Bos taurus MPZL1 (Myelin protein zero-like protein 1)

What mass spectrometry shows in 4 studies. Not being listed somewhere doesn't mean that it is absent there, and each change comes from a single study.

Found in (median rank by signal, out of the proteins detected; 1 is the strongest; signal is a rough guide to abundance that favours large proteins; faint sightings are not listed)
• myoblasts  rank 1100 of 4800 (1 study)
• testis  rank 2300 of 4400 (1 study)
• MDBK cells (Bos taurus with Caprine alphaherpesvirus 1)  rank 2200 of 3100 (1 study)
• MDBK cells  rank 2200 of 3100 (1 study)
• granulosa cells  rank 2800 of 4100 (1 study)

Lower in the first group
• conventional differentiation medium vs undifferentiated myoblasts in myoblast medium [primary bovine myoblast lines derived from skeletal muscle and expanded in culture]: 1.9x (n=2)